== Fumarate hydratase, putative (Tc00.1047053509879.40), Trypanosoma cruzi ==

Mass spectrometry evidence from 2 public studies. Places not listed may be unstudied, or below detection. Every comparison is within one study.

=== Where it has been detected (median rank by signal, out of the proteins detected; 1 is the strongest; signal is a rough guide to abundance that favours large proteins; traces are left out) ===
- cultured cells | rank 820 of 1900 (1 study)
- cultured cells | rank 1300 of 1900 (1 study)
- epimastigotes | rank 3700 of 7500 (1 study)